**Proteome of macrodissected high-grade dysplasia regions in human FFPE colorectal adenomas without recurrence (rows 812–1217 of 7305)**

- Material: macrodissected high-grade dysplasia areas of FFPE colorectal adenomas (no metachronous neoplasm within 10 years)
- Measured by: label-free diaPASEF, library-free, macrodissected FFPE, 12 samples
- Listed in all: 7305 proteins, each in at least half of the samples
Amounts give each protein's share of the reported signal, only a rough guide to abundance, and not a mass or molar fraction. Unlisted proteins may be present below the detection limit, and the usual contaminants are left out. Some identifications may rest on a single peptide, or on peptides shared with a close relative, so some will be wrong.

gene_name	accession	description	amount (%)
HK1	P19367	Hexokinase-1	0.025
FARSA	Q9Y285	Phenylalanine--tRNA ligase alpha subunit	0.025
FGG	P02679	Fibrinogen gamma chain	0.025
DCTN2	Q13561	Dynactin subunit 2	0.025
RCC2	Q9P258	Protein RCC2	0.024
PDCD6	O75340	Programmed cell death protein 6	0.024
HIBCH	Q6NVY1	3-hydroxyisobutyryl-CoA hydrolase, mitochondrial	0.024
OXSR1	O95747	Serine/threonine-protein kinase OSR1	0.024
NOP2	P46087	28S rRNA (cytosine(4447)-C(5))-methyltransferase	0.024
FAM3D	Q96BQ1	Protein FAM3D	0.024
PAFAH1B3	Q15102	Platelet-activating factor acetylhydrolase IB subunit alpha1	0.024
TPT1	P13693	Translationally-controlled tumor protein	0.024
SOD1	P00441	Superoxide dismutase [Cu-Zn]	0.024
EIF1AY/EIF1AX	O14602	Eukaryotic translation initiation factor 1A, Y-chromosomal	0.024
ATP6V1B2	P21281	V-type proton ATPase subunit B, brain isoform	0.024
CA1	P00915	Carbonic anhydrase 1	0.024
ERP29	P30040	Endoplasmic reticulum resident protein 29	0.024
HLA-DRB1	P01911	HLA class II histocompatibility antigen, DRB1 beta chain	0.024
CNN1	P51911	Calponin-1	0.024
XRN2	Q9H0D6	5'-3' exoribonuclease 2	0.024
SORD	Q00796	Sorbitol dehydrogenase	0.024
EPPK1	P58107	Epiplakin	0.024
CORO1C	Q9ULV4	Coronin-1C	0.024
NIBAN2	Q96TA1	Protein Niban 2	0.024
PSMC4	P43686	26S proteasome regulatory subunit 6B	0.024
GPD1L	Q8N335	Glycerol-3-phosphate dehydrogenase 1-like protein	0.024
AK4	P27144	Adenylate kinase 4, mitochondrial	0.024
SART3	Q15020	Spliceosome associated factor 3, U4/U6 recycling protein	0.024
UBTF	P17480	Nucleolar transcription factor 1	0.024
ILK	Q13418	Scaffold protein ILK	0.024
SCO1	O75880	Protein SCO1 homolog, mitochondrial	0.024
EHD4	Q9H223	EH domain-containing protein 4	0.024
UBA5	Q9GZZ9	Ubiquitin-like modifier-activating enzyme 5	0.024
HDLBP	Q00341	Vigilin	0.024
OLA1	Q9NTK5	Obg-like ATPase 1	0.024
TBCA	O75347	Tubulin-specific chaperone A	0.024
FBLN1	P23142	Fibulin-1	0.024
SF3B1	O75533	Splicing factor 3B subunit 1	0.023
POLR1C	O15160	DNA-directed RNA polymerases I and III subunit RPAC1	0.023
PGRMC2	O15173	Membrane-associated progesterone receptor component 2	0.023
ALDH1A1	P00352	Aldehyde dehydrogenase 1A1	0.023
DYNC1I2	Q13409	Cytoplasmic dynein 1 intermediate chain 2	0.023
HEXB	P07686	Beta-hexosaminidase subunit beta	0.023
RTCB	Q9Y3I0	RNA-splicing ligase RtcB homolog	0.023
SEPTIN2	Q15019	Septin-2	0.023
HNRNPD	Q14103	Heterogeneous nuclear ribonucleoprotein D0	0.023
GNB1	P62873	Guanine nucleotide-binding protein G(I)/G(S)/G(T) subunit beta-1	0.023
SIAE	Q9HAT2	Sialate O-acetylesterase	0.023
DSC2	Q02487	Desmocollin-2	0.023
SQSTM1	Q13501	Sequestosome-1	0.023
COX20	Q5RI15	Cytochrome c oxidase assembly protein COX20, mitochondrial	0.023
NDUFS2	O75306	NADH dehydrogenase [ubiquinone] iron-sulfur protein 2, mitochondrial	0.023
SEC23B	Q15437	Protein transport protein Sec23B	0.023
PSMA7	O14818	Proteasome subunit alpha type-7	0.023
MYL9	P24844	Myosin regulatory light polypeptide 9	0.023
FLOT1	O75955	Flotillin-1	0.023
IBA57	Q5T440	Iron-sulfur cluster assembly factor IBA57, mitochondrial	0.023
EIPR1	Q53HC9	EARP and GARP complex-interacting protein 1	0.023
NNT	Q13423	NAD(P) transhydrogenase, mitochondrial	0.023
PAFAH1B2	P68402	Platelet-activating factor acetylhydrolase IB subunit alpha2	0.023
ATP6V1A	P38606	V-type proton ATPase catalytic subunit A	0.023
RPS10	P46783	Small ribosomal subunit protein eS10	0.023
PSMB2	P49721	Proteasome subunit beta type-2	0.023
RPS13	P62277	Small ribosomal subunit protein uS15	0.023
SH3BGRL	O75368	Adapter SH3BGRL	0.023
YBX1	P67809	Y-box-binding protein 1	0.023
STX7	O15400	Syntaxin-7	0.023
HUWE1	Q7Z6Z7	E3 ubiquitin-protein ligase HUWE1	0.023
MRPL17	Q9NRX2	Large ribosomal subunit protein bL17m	0.023
SH3GLB1	Q9Y371	Endophilin-B1	0.023
IARS2	Q9NSE4	Isoleucine--tRNA ligase, mitochondrial	0.023
BGN	P21810	Biglycan	0.023
PSMC2	P35998	26S proteasome regulatory subunit 7	0.023
SERPINC1	P01008	Antithrombin-III	0.023
SGSM3	Q96HU1	Small G protein signaling modulator 3	0.022
MYOF	Q9NZM1	Myoferlin	0.022
SERPINH1	P50454	Serpin H1	0.022
WDR81	Q562E7	WD repeat-containing protein 81	0.022
UQCRB	P14927	Cytochrome b-c1 complex subunit 7	0.022
TM9SF4	Q92544	Transmembrane 9 superfamily member 4	0.022
GSR	P00390	Glutathione reductase, mitochondrial	0.022
SMC1A	Q14683	Structural maintenance of chromosomes protein 1A	0.022
CLTA	P09496	Clathrin light chain A	0.022
USO1	O60763	General vesicular transport factor p115	0.022
SEC22B	O75396	Vesicle-trafficking protein SEC22b	0.022
AP1M2	Q9Y6Q5	AP-1 complex subunit mu-2	0.022
RUVBL1	Q9Y265	RuvB-like 1	0.022
UBE2I	P63279	SUMO-conjugating enzyme UBC9	0.022
MISP	Q8IVT2	Mitotic interactor and substrate of PLK1	0.022
MAPK3	P27361	Mitogen-activated protein kinase 3	0.022
CNPY2	Q9Y2B0	Protein canopy homolog 2	0.022
VPS4B	O75351	Vacuolar protein sorting-associated protein 4B	0.022
TARS1	P26639	Threonine--tRNA ligase 1, cytoplasmic	0.022
MYO1B	O43795	Unconventional myosin-Ib	0.022
HIBADH	P31937	3-hydroxyisobutyrate dehydrogenase, mitochondrial	0.022
RPS2	P15880	Small ribosomal subunit protein uS5	0.022
HNRNPH3	P31942	Heterogeneous nuclear ribonucleoprotein H3	0.022
IMPA1	P29218	Inositol monophosphatase 1	0.022
UPF1	Q92900	Regulator of nonsense transcripts 1	0.022
OTUB1	Q96FW1	Ubiquitin thioesterase OTUB1	0.022
EIF3L	Q9Y262	Eukaryotic translation initiation factor 3 subunit L	0.022
PSMD13	Q9UNM6	26S proteasome non-ATPase regulatory subunit 13	0.022
NUDT19	A8MXV4	Acyl-coenzyme A diphosphatase NUDT19	0.022
EML2	O95834	Echinoderm microtubule-associated protein-like 2	0.022
CNN3	Q15417	Calponin-3	0.022
ARHGAP18	Q8N392	Rho GTPase-activating protein 18	0.022
KIF5B	P33176	Kinesin-1 heavy chain	0.022
APEH	P13798	Acylamino-acid-releasing enzyme	0.022
TXNRD1	Q16881	Thioredoxin reductase 1, cytoplasmic	0.022
TES	Q9UGI8	Testin	0.021
BZW2	Q9Y6E2	eIF5-mimic protein 1	0.021
NSFL1C	Q9UNZ2	NSFL1 cofactor p47	0.021
BRIX1	Q8TDN6	Ribosome biogenesis protein BRX1 homolog	0.021
SEC16A	O15027	Protein transport protein Sec16A	0.021
PFDN2	Q9UHV9	Prefoldin subunit 2	0.021
IGHV3-7	P01780	Immunoglobulin heavy variable 3-7	0.021
TFAM	Q00059	Transcription factor A, mitochondrial	0.021
AGL	P35573	Glycogen debranching enzyme	0.021
SEPTIN11	Q9NVA2	Septin-11	0.021
MAT2B	Q9NZL9	Methionine adenosyltransferase 2 subunit beta	0.021
SEC11C	Q9BY50	Signal peptidase complex catalytic subunit SEC11C	0.021
ACOT7	O00154	Cytosolic acyl coenzyme A thioester hydrolase	0.021
NAPA	P54920	Alpha-soluble NSF attachment protein	0.021
LAD1	O00515	Ladinin-1	0.021
SRSF9	Q13242	Serine/arginine-rich splicing factor 9	0.021
NDUFS1	P28331	NADH-ubiquinone oxidoreductase 75 kDa subunit, mitochondrial	0.021
HDAC1	Q13547	Histone deacetylase 1	0.021
PPP3CA	Q08209	Protein phosphatase 3 catalytic subunit alpha	0.021
RPL29	P47914	Large ribosomal subunit protein eL29	0.021
UFL1	O94874	E3 UFM1-protein ligase 1	0.021
CALU	O43852	Calumenin	0.021
ANKS4B	Q8N8V4	Ankyrin repeat and SAM domain-containing protein 4B	0.021
FBP1	P09467	Fructose-1,6-bisphosphatase 1	0.021
PICALM	Q13492	Phosphatidylinositol-binding clathrin assembly protein	0.021
HSD11B2	P80365	11-beta-hydroxysteroid dehydrogenase type 2	0.021
KARS1	Q15046	Lysine--tRNA ligase	0.021
G6PD	P11413	Glucose-6-phosphate 1-dehydrogenase	0.021
CLDN3	O15551	Claudin-3	0.021
NARS2	Q96I59	Asparaginyl-tRNA synthetase	0.021
LRP1	Q07954	Prolow-density lipoprotein receptor-related protein 1	0.021
SLC25A1	P53007	Tricarboxylate transport protein, mitochondrial	0.021
GCA	P28676	Grancalcin	0.021
DDT	P30046	D-dopachrome decarboxylase	0.021
LSM3	P62310	U6 snRNA-associated Sm-like protein LSm3	0.021
MMAB	Q96EY8	Corrinoid adenosyltransferase MMAB	0.021
TPM2	P07951	Tropomyosin beta chain	0.021
PMM2	O15305	Phosphomannomutase 2	0.021
PRMT5	O14744	Protein arginine N-methyltransferase 5	0.021
LIMA1	Q9UHB6	LIM domain and actin-binding protein 1	0.021
CCAR2	Q8N163	Cell cycle and apoptosis regulator protein 2	0.021
UGP2	Q16851	UTP--glucose-1-phosphate uridylyltransferase	0.021
HCLS1	P14317	Hematopoietic lineage cell-specific protein	0.021
TIMM13	Q9Y5L4	Mitochondrial import inner membrane translocase subunit Tim13	0.02
SEC11A	P67812	Signal peptidase complex catalytic subunit SEC11A	0.02
MRPS2	Q9Y399	Small ribosomal subunit protein uS2m	0.02
ACAD9	Q9H845	Complex I assembly factor ACAD9, mitochondrial	0.02
SNRNP70	P08621	U1 small nuclear ribonucleoprotein 70 kDa	0.02
DNAJA2	O60884	DnaJ homolog subfamily A member 2	0.02
NMES1	Q9C002	Normal mucosa of esophagus-specific gene 1 protein	0.02
RRS1	Q15050	Ribosome biogenesis regulatory protein homolog	0.02
RPL8	P62917	Large ribosomal subunit protein uL2	0.02
TRA2B	P62995	Transformer-2 protein homolog beta	0.02
ERO1A	Q96HE7	ERO1-like protein alpha	0.02
NAXE	Q8NCW5	NAD(P)H-hydrate epimerase	0.02
CYB5A	P00167	Cytochrome b5	0.02
STOM	P27105	Stomatin	0.02
GTPBP4	Q9BZE4	GTP-binding protein 4	0.02
FUBP3	Q96I24	Far upstream element-binding protein 3	0.02
DKC1	O60832	H/ACA ribonucleoprotein complex subunit DKC1	0.02
RAB27A	P51159	Ras-related protein Rab-27A	0.02
RPL31	P62899	Large ribosomal subunit protein eL31	0.02
DDB1	Q16531	DNA damage-binding protein 1	0.02
TXNL1	O43396	Thioredoxin-like protein 1	0.02
PPT1	P50897	Palmitoyl-protein thioesterase 1	0.02
NCLN	Q969V3	BOS complex subunit NCLN	0.02
ESYT1	Q9BSJ8	Extended synaptotagmin-1	0.02
CSK	P41240	Tyrosine-protein kinase CSK	0.02
EIF4B	P23588	Eukaryotic translation initiation factor 4B	0.02
NAP1L4	Q99733	Nucleosome assembly protein 1-like 4	0.02
COX6B1	P14854	Cytochrome c oxidase subunit 6B1	0.02
TARDBP	Q13148	TAR DNA-binding protein 43	0.02
RPS6	P62753	Small ribosomal subunit protein eS6	0.02
EPS8L3	Q8TE67	Epidermal growth factor receptor kinase substrate 8-like protein 3	0.02
SYPL1	Q16563	Synaptophysin-like protein 1	0.02
TMED9	Q9BVK6	Transmembrane emp24 domain-containing protein 9	0.02
EHD2	Q9NZN4	EH domain-containing protein 2	0.02
EIF3E	P60228	Eukaryotic translation initiation factor 3 subunit E	0.02
CTBP2	P56545	C-terminal-binding protein 2	0.02
TNPO1	Q92973	Transportin-1	0.02
AK1	P00568	Adenylate kinase isoenzyme 1	0.02
FTH1	P02794	Ferritin heavy chain	0.02
PCYT1A	P49585	Choline-phosphate cytidylyltransferase A	0.02
SFXN1	Q9H9B4	Sideroflexin-1	0.02
PCMT1	P22061	Protein-L-isoaspartate(D-aspartate) O-methyltransferase	0.02
REEP5	Q00765	Receptor expression-enhancing protein 5	0.02
EIF3J	O75822	Eukaryotic translation initiation factor 3 subunit J	0.02
TNPO3	Q9Y5L0	Transportin-3	0.02
RAB25	P57735	Ras-related protein Rab-25	0.02
CPSF7	Q8N684	Cleavage and polyadenylation specificity factor subunit 7	0.02
USP14	P54578	Ubiquitin carboxyl-terminal hydrolase 14	0.02
PPP1CC	P36873	Serine/threonine-protein phosphatase PP1-gamma catalytic subunit	0.02
GART	P22102	Trifunctional purine biosynthetic protein adenosine-3	0.02
SCRIB	Q14160	Protein scribble homolog	0.02
NAPRT	Q6XQN6	Nicotinate phosphoribosyltransferase	0.02
RSL1D1	O76021	Ribosomal L1 domain-containing protein 1	0.02
FKBP9	O95302	Peptidyl-prolyl cis-trans isomerase FKBP9	0.02
RAP2C	Q9Y3L5	Ras-related protein Rap-2c	0.02
HDHD5	Q9BXW7	Haloacid dehalogenase-like hydrolase domain-containing 5	0.02
IGKV2-28/IGKV2D-28	A0A075B6P5	Immunoglobulin kappa variable 2-28	0.02
EPHX1	P07099	Epoxide hydrolase 1	0.019
CAPRIN1	Q14444	Caprin-1	0.019
GALK1	P51570	Galactokinase	0.019
RPS6KA3	P51812	Ribosomal protein S6 kinase alpha-3	0.019
EPCAM	P16422	Epithelial cell adhesion molecule	0.019
BAG6	P46379	Large proline-rich protein BAG6	0.019
VAMP8	Q9BV40	Vesicle-associated membrane protein 8	0.019
CMBL	Q96DG6	Carboxymethylenebutenolidase homolog	0.019
SAR1B	Q9Y6B6	Small COPII coat GTPase SAR1B	0.019
PLOD3	O60568	Multifunctional procollagen lysine hydroxylase and glycosyltransferase LH3	0.019
SULT1B1	O43704	Sulfotransferase 1B1	0.019
DPM3	Q9P2X0	Dolichol-phosphate mannosyltransferase subunit 3	0.019
DAZAP1	Q96EP5	DAZ-associated protein 1	0.019
RANBP1	P43487	Ran-specific GTPase-activating protein	0.019
PSMD11	O00231	26S proteasome non-ATPase regulatory subunit 11	0.019
NID1	P14543	Nidogen-1	0.019
TOMM70	O94826	Mitochondrial import receptor subunit TOM70	0.019
MRPL50	Q8N5N7	Large ribosomal subunit protein mL50	0.019
GRPEL1	Q9HAV7	GrpE protein homolog 1, mitochondrial	0.019
LNPK	Q9C0E8	Endoplasmic reticulum junction formation protein lunapark	0.019
EIF3F	O00303	Eukaryotic translation initiation factor 3 subunit F	0.019
PSMD2	Q13200	26S proteasome non-ATPase regulatory subunit 2	0.019
BASP1	P80723	Brain acid soluble protein 1	0.019
NOMO1	Q15155	BOS complex subunit NOMO1	0.019
BROX	Q5VW32	BRO1 domain-containing protein BROX	0.019
SLIRP	Q9GZT3	SRA stem-loop-interacting RNA-binding protein, mitochondrial	0.019
DDX27	Q96GQ7	Probable ATP-dependent RNA helicase DDX27	0.019
SEC61B	P60468	Protein transport protein Sec61 subunit beta	0.019
FKBP3	Q00688	Peptidyl-prolyl cis-trans isomerase FKBP3	0.019
SFXN3	Q9BWM7	Sideroflexin-3	0.019
PREB	Q9HCU5	Guanine nucleotide-exchange factor SEC12	0.019
H2AZ1/H2AZ2	P0C0S5	Histone H2A.Z	0.019
HMGB2	P26583	High mobility group protein B2	0.019
FAM98B	Q52LJ0	Protein FAM98B	0.019
IPO4	Q8TEX9	Importin-4	0.019
ITIH2	P19823	Inter-alpha-trypsin inhibitor heavy chain H2	0.019
COX7A2	P14406	Cytochrome c oxidase subunit 7A2, mitochondrial	0.019
AIMP1	Q12904	Aminoacyl tRNA synthase complex-interacting multifunctional protein 1	0.019
PTBP3	O95758	Polypyrimidine tract-binding protein 3	0.019
PYCARD	Q9ULZ3	Apoptosis-associated speck-like protein containing a CARD	0.019
RBM12	Q9NTZ6	RNA-binding protein 12	0.019
RPL9	P32969	Large ribosomal subunit protein uL6	0.019
NUMA1	Q14980	Nuclear mitotic apparatus protein 1	0.019
MRPL12	P52815	Large ribosomal subunit protein bL12m	0.018
PSMF1	Q92530	Proteasome inhibitor PI31 subunit	0.018
DBI	P07108	Acyl-CoA-binding protein	0.018
LAMTOR1	Q6IAA8	Ragulator complex protein LAMTOR1	0.018
CD44	P16070	CD44 antigen	0.018
NIT2	Q9NQR4	Omega-amidase NIT2	0.018
AP2M1	Q96CW1	AP-2 complex subunit mu	0.018
ADD1	P35611	Alpha-adducin	0.018
IVD	P26440	Isovaleryl-CoA dehydrogenase, mitochondrial	0.018
NID2	Q14112	Nidogen-2	0.018
ATXN2L	Q8WWM7	Ataxin-2-like protein	0.018
PCYOX1	Q9UHG3	Prenylcysteine oxidase 1	0.018
EIF3G	O75821	Eukaryotic translation initiation factor 3 subunit G	0.018
ATP5PB	P24539	ATP synthase peripheral stalk subunit b, mitochondrial	0.018
PSMB4	P28070	Proteasome subunit beta type-4	0.018
MRPS27	Q92552	Small ribosomal subunit protein mS27	0.018
U2SURP	O15042	U2 snRNP-associated SURP motif-containing protein	0.018
HSPH1	Q92598	Heat shock protein 105 kDa	0.018
MPO	P05164	Myeloperoxidase	0.018
RALB	P11234	Ras-related protein Ral-B	0.018
CAPZA2	P47755	F-actin-capping protein subunit alpha-2	0.018
CSNK2B	P67870	Casein kinase II subunit beta	0.018
TMEM205	Q6UW68	Transmembrane protein 205	0.018
LRBA	P50851	Lipopolysaccharide-responsive and beige-like anchor protein	0.018
PEF1	Q9UBV8	Peflin	0.018
IRAK1	P51617	Interleukin-1 receptor-associated kinase 1	0.018
ATP6V1E1	P36543	V-type proton ATPase subunit E 1	0.018
GALE	Q14376	UDP-glucose 4-epimerase	0.018
SNX3	O60493	Sorting nexin-3	0.018
EIF1	P41567	Eukaryotic translation initiation factor 1	0.018
LARS1	Q9P2J5	Leucine--tRNA ligase, cytoplasmic	0.018
MRPL38	Q96DV4	Large ribosomal subunit protein mL38	0.018
HP1BP3	Q5SSJ5	Heterochromatin protein 1-binding protein 3	0.018
GNG12	Q9UBI6	Guanine nucleotide-binding protein G(I)/G(S)/G(O) subunit gamma-12	0.018
NFU1	Q9UMS0	NFU1 iron-sulfur cluster scaffold homolog, mitochondrial	0.018
SAE1	Q9UBE0	SUMO-activating enzyme subunit 1	0.018
IPO7	O95373	Importin-7	0.018
LARP1	Q6PKG0	La-related protein 1	0.018
ADD3	Q9UEY8	Gamma-adducin	0.018
MCCC1	Q96RQ3	Methylcrotonoyl-CoA carboxylase subunit alpha, mitochondrial	0.018
FLII	Q13045	Protein flightless-1 homolog	0.018
CAST	P20810	Calpastatin	0.018
EIF3H	O15372	Eukaryotic translation initiation factor 3 subunit H	0.018
LSP1	P33241	Lymphocyte-specific protein 1	0.018
U2AF2	P26368	Splicing factor U2AF 65 kDa subunit	0.018
AUH	Q13825	Methylglutaconyl-CoA hydratase, mitochondrial	0.018
TMEM63A	O94886	Mechanosensitive cation channel TMEM63A	0.018
ARPC1A	Q92747	Actin-related protein 2/3 complex subunit 1A	0.018
RPL13A	P40429	Large ribosomal subunit protein uL13	0.018
MAGOH	P61326	Protein mago nashi homolog	0.018
ACOT8	O14734	Acyl-coenzyme A thioesterase 8	0.018
PCBD1	P61457	Pterin-4-alpha-carbinolamine dehydratase	0.018
TTLL12	Q14166	Tubulin--tyrosine ligase-like protein 12	0.018
PSMC3	P17980	26S proteasome regulatory subunit 6A	0.017
SEC23A	Q15436	Protein transport protein Sec23A	0.017
GDI1	P31150	Rab GDP dissociation inhibitor alpha	0.017
ACOT9	Q9Y305	Acyl-coenzyme A thioesterase 9, mitochondrial	0.017
MYO5B	Q9ULV0	Unconventional myosin-Vb	0.017
NDUFB10	O96000	NADH dehydrogenase [ubiquinone] 1 beta subcomplex subunit 10	0.017
ATP5MG	O75964	ATP synthase F(0) complex subunit g, mitochondrial	0.017
NME3	Q13232	Nucleoside diphosphate kinase 3	0.017
NAA15	Q9BXJ9	N-alpha-acetyltransferase 15, NatA auxiliary subunit	0.017
DNAJC11	Q9NVH1	DnaJ homolog subfamily C member 11	0.017
OPA1	O60313	Dynamin-like GTPase OPA1, mitochondrial	0.017
VPS29	Q9UBQ0	Vacuolar protein sorting-associated protein 29	0.017
MBNL1	Q9NR56	Muscleblind-like protein 1	0.017
SF3A1	Q15459	Splicing factor 3A subunit 1	0.017
CRYL1	Q9Y2S2	Lambda-crystallin homolog	0.017
UBE2D3/UBE2D2	P61077	Ubiquitin-conjugating enzyme E2 D3	0.017
IGKV3D-11/IGKV3-11	A0A0A0MRZ8	Immunoglobulin kappa variable 3D-11	0.017
COLGALT1	Q8NBJ5	Procollagen galactosyltransferase 1	0.017
PSMC5	P62195	26S proteasome regulatory subunit 8	0.017
UQCRQ	O14949	Cytochrome b-c1 complex subunit 8	0.017
EIF2B5	Q13144	Translation initiation factor eIF2B subunit epsilon	0.017
AP3B1	O00203	AP-3 complex subunit beta-1	0.017
SLC25A13	Q9UJS0	Electrogenic aspartate/glutamate antiporter SLC25A13, mitochondrial	0.017
MTCH1	Q9NZJ7	Mitochondrial carrier homolog 1	0.017
MYDGF	Q969H8	Myeloid-derived growth factor	0.017
MRPL46	Q9H2W6	Large ribosomal subunit protein mL46	0.017
GC	P02774	Vitamin D-binding protein	0.017
BCKDHA	P12694	2-oxoisovalerate dehydrogenase subunit alpha, mitochondrial	0.017
ACO1	P21399	Cytoplasmic aconitate hydratase	0.017
GNA11	P29992	Guanine nucleotide-binding protein subunit alpha-11	0.017
EIF2S2	P20042	Eukaryotic translation initiation factor 2 subunit 2	0.017
SLC1A5	Q15758	Neutral amino acid transporter B(0)	0.017
BUB3	O43684	Mitotic checkpoint protein BUB3	0.017
HNRNPUL1	Q9BUJ2	Heterogeneous nuclear ribonucleoprotein U-like protein 1	0.017
AHSA1	O95433	Activator of 90 kDa heat shock protein ATPase homolog 1	0.017
CLTB	P09497	Clathrin light chain B	0.017
RPL7A	P62424	Large ribosomal subunit protein eL8	0.017
ARGLU1	Q9NWB6	Arginine and glutamate-rich protein 1	0.017
PDAP1	Q13442	28 kDa heat- and acid-stable phosphoprotein	0.017
LARS2	Q15031	Leucine--tRNA ligase, mitochondrial	0.017
TNKS1BP1	Q9C0C2	182 kDa tankyrase-1-binding protein	0.017
RPLP1	P05386	Large ribosomal subunit protein P1	0.017
CHD4	Q14839	Chromodomain-helicase-DNA-binding protein 4	0.017
PNPT1	Q8TCS8	Polyribonucleotide nucleotidyltransferase 1, mitochondrial	0.017
SAFB	Q15424	Scaffold attachment factor B1	0.017
MAPK14	Q16539	Mitogen-activated protein kinase 14	0.017
RPL4	P36578	Large ribosomal subunit protein uL4	0.017
FDXR	P22570	NADPH:adrenodoxin oxidoreductase, mitochondrial	0.017
DBNL	Q9UJU6	Drebrin-like protein	0.017
TPP2	P29144	Tripeptidyl-peptidase 2	0.017
C11orf54	Q9H0W9	Ester hydrolase C11orf54	0.017
YARS1	P54577	Tyrosine--tRNA ligase, cytoplasmic	0.017
USP9X	Q93008	Ubiquitin carboxyl-terminal hydrolase 9X	0.017
AVL9	Q8NBF6	Late secretory pathway protein AVL9 homolog	0.017
SRPRB	Q9Y5M8	Signal recognition particle receptor subunit beta	0.017
OGFR	Q9NZT2	Opioid growth factor receptor	0.017
RBBP4	Q09028	Histone-binding protein RBBP4	0.017
EBP	Q15125	3-beta-hydroxysteroid-Delta(8),Delta(7)-isomerase	0.016
PLIN3	O60664	Perilipin-3	0.016
ABCB8	Q9NUT2	Mitochondrial potassium channel ATP-binding subunit	0.016
EIF3I	Q13347	Eukaryotic translation initiation factor 3 subunit I	0.016
SH3GLB2	Q9NR46	Endophilin-B2	0.016
ECPAS	Q5VYK3	Proteasome adapter and scaffold protein ECM29	0.016
PDLIM7	Q9NR12	PDZ and LIM domain protein 7	0.016
PRMT1	Q99873	Protein arginine N-methyltransferase 1	0.016
SMU1	Q2TAY7	WD40 repeat-containing protein SMU1	0.016
TMEM33	P57088	Transmembrane protein 33	0.016
NTPCR	Q9BSD7	Cancer-related nucleoside-triphosphatase	0.016
FAHD2A	Q96GK7	Oxaloacetate tautomerase FAHD2A, mitochondrial	0.016
SRC	P12931	Proto-oncogene tyrosine-protein kinase Src	0.016
HIGD1A	Q9Y241	HIG1 domain family member 1A, mitochondrial	0.016
SLC25A11	Q02978	Mitochondrial 2-oxoglutarate/malate carrier protein	0.016
HNRNPH1	P31943	Heterogeneous nuclear ribonucleoprotein H	0.016
LONP1	P36776	Lon protease homolog, mitochondrial	0.016
DPYSL2	Q16555	Dihydropyrimidinase-related protein 2	0.016
CHMP2B	Q9UQN3	Charged multivesicular body protein 2b	0.016
SEC31A	O94979	Protein transport protein Sec31A	0.016
SRRT	Q9BXP5	Serrate RNA effector molecule homolog	0.016
LCN2	P80188	Neutrophil gelatinase-associated lipocalin	0.016
H1-0	P07305	Histone H1.0	0.016
PFAS	O15067	Phosphoribosylformylglycinamidine synthase	0.016
CLUH	O75153	Clustered mitochondria protein homolog	0.016
TUBA1A	Q71U36	Tubulin alpha-1A chain	0.016
MRPS34	P82930	Small ribosomal subunit protein mS34	0.016
PGAM5	Q96HS1	Serine/threonine-protein phosphatase PGAM5, mitochondrial	0.016
LSR	Q86X29	Lipolysis-stimulated lipoprotein receptor	0.016
AFMID	Q63HM1	Kynurenine formamidase	0.016
PDCD5	O14737	Programmed cell death protein 5	0.016
DDX42	Q86XP3	ATP-dependent RNA helicase DDX42	0.016
ATP1B3	P54709	Sodium/potassium-transporting ATPase subunit beta-3	0.016
CTSG	P08311	Cathepsin G	0.016
AP1G1	O43747	AP-1 complex subunit gamma-1	0.016
SDC1	P18827	Syndecan-1	0.016
CPVL	Q9H3G5	Probable serine carboxypeptidase CPVL	0.016
TTR	P02766	Transthyretin	0.016
PFKL	P17858	ATP-dependent 6-phosphofructokinase, liver type	0.016
FDX1	P10109	Adrenodoxin, mitochondrial	0.016
NDUFV2	P19404	NADH dehydrogenase [ubiquinone] flavoprotein 2, mitochondrial	0.016
ADSS2	P30520	Adenylosuccinate synthetase isozyme 2	0.016
POR	P16435	NADPH--cytochrome P450 reductase	0.016
RHOA	P61586	Transforming protein RhoA	0.016